## RHTO_06925 Glycine dehydrogenase, Rhodotorula toruloides

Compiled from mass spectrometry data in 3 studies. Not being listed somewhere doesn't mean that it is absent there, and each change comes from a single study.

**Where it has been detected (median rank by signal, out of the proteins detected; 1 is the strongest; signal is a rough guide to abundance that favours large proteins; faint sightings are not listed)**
- cultured cells [#520 of 2800 (3 studies, 150 to 1000)]

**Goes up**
- Rhodotorula toruloides cells grown on xylose in batch bioreactors | 168 h late stationary phase vs 48 h exponential phase | 1.7× (n=3)
- Rhodotorula toruloides cells grown on xylose in batch bioreactors | light irradiation vs reference conditions, both at 120 h | 1.7× (n=3)

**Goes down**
- Rhodotorula toruloides CBS 14 cells grown in batch bioreactor cultures under nitrogen limitation | xylose vs glucose as sole carbon source | 2.9× (n=3)